leuS (leucine--tRNA ligase) in Vibrio parahaemolyticus [NZ_MQUE01000023.1_prot_WP_024703725.1_29]

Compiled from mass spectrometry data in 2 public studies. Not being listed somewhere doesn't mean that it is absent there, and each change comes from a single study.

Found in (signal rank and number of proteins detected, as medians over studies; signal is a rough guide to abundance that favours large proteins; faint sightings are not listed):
cultured cells	no. 73 of 2200 (1 study)
biofilm	no. 87 of 1600 (1 study)

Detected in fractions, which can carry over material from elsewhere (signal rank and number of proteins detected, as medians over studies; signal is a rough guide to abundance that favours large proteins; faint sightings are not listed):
cultured cells, culture medium	no. 210 of 1200 (1 study)